## Anhydro-N-acetylmuramic acid kinase (anmK) in Escherichia coli

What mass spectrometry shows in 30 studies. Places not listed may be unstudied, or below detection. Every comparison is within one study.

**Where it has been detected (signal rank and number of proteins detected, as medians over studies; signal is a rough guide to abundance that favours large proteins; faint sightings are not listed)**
- cultured cells (Escherichia coli with Piromyces finnis): rank 840 of 1600 (1 study)
- cultured cells: rank 1100 of 2000 (27 studies, middle half 840 to 1300)
- cultured cells (Escherichia coli with Escherichia phage hildybeyeler): rank 1500 of 2400 (1 study)
- biofilm: rank 1600 of 2400 (1 study)

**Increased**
- ssrA deletion vs wild type, both with pMW118 vector — Escherichia coli BW25113 cultures carrying the pMW118 vector — 1.5× (n=3)
- nitroxoline-resistant mutant M1 vs wild type — Escherichia coli ATCC 25922 grown to early stationary phase in Mueller-Hinton broth — 1.6× (n=4)
- K4M* strain vs K4e parental strain — engineered formatotrophic Escherichia coli K4 strains — 2.9× (n=3)
- evolved K4Me1 vs K4e parental strain — engineered formatotrophic Escherichia coli K4 strains — 3.5× (n=3)
- evolved K4Me2 vs K4e parental strain — engineered formatotrophic Escherichia coli K4 strains — 2.7× (n=3)